# PE P-37:5

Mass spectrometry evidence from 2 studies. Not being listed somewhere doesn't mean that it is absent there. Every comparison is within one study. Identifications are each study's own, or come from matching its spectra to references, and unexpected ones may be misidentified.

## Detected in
blood plasma (Homo sapiens) | 1 study
umbilical cord blood plasma (Homo sapiens) | 1 study
cord blood plasma (Homo sapiens) | 1 study
frontal cortex (Homo sapiens) | 1 study

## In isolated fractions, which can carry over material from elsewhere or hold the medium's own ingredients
frontal cortex, extracellular vesicles (Homo sapiens) | 1 study

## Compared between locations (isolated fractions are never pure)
Homo sapiens; cord blood vs first trimester maternal plasma: 1.9x lower (n=44)